== Bacillus subtilis Uncharacterized protein YqfX (yqfX) [P54481] ==

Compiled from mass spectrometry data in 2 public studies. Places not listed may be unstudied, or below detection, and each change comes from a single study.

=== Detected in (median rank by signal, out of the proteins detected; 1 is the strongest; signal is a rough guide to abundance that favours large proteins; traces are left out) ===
- spores and germinating cells; no. 680 of 1500 (1 study)
- spores; no. 830 of 1300 (1 study)

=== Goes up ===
- moderate high-pressure superdormant spores vs initial dormant spores, in spores of Bacillus subtilis strain PS533: 3.9-fold (n=4)